== Tmem132a Transmembrane protein 132A, Rattus norvegicus ==

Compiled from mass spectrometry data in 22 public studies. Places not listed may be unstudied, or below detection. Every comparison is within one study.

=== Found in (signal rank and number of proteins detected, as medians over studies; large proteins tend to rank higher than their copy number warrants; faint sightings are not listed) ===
- cerebrospinal fluid  rank 280 of 990 (1 study)
- cortical neurons  rank 1000 of 4700 (1 study)
- INS-1 832/13 cells  rank 1300 of 3200 (1 study)
- frontal cortex  rank 1800 of 5800 (2 studies, 1700 to 1900)
- urine  rank 1100 of 1900 (1 study)
- cerebellum molecular layer  rank 1900 of 5100 (1 study)
- brain  rank 1800 of 3300 (2 studies, 1400 to 2100)
- hippocampus  rank 3100 of 8000 (3 studies, 2100 to 3200)
- cerebellar white matter  rank 3000 of 4900 (1 study)
- medial prefrontal cortex  rank 3100 of 4500 (1 study)
- neurointermediate lobe of pituitary  rank 4100 of 7400 (2 studies, 3200 to 5000)
- cultured neuronal cells  rank 3800 of 6300 (1 study)
- heart primordium  rank 4200 of 7200 (1 study)
- INS-1E cells  rank 5500 of 10000 (1 study)

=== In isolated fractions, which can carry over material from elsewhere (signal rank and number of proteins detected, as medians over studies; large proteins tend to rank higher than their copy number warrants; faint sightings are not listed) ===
- cultured neuronal cells, culture medium  rank 460 of 2900 (1 study)
- cultured neurons, membranes  rank 430 of 2300 (1 study)
- L6 myoblasts, membranes  rank 1200 of 6200 (1 study)
- frontal cortex, synaptosomes  rank 1500 of 6700 (1 study)

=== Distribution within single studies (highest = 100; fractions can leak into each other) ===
- fractions of INS-1E cells: membranes 100, nucleus 73, whole 51, cytoplasm 6

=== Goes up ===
- 1 day of differentiation vs undifferentiated myoblasts — membrane-enriched fraction of rat L6 myoblast cell line differentiated into myotubes — 1.5x (n=3)
- 3 days of differentiation vs undifferentiated myoblasts — membrane-enriched fraction of rat L6 myoblast cell line differentiated into myotubes — 1.6x (n=3)
- VAMP7 knockout vs wild type — secreted proteins in the culture medium of rat PC12 cells — 3x (n=3)
- 3D spheroid culture vs 2D monolayer culture — primary cells from DMBA-induced mammary tumours of female Wistar rats, expanded in culture — quantified only in 3D spheroid (n=5)

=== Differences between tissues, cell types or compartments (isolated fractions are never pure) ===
- cytoplasm vs total lysate — Rattus norvegicus INS-1E cells — 11x lower (n=3)
- membrane fraction vs total lysate — Rattus norvegicus INS-1E cells — 1.6x higher (n=3)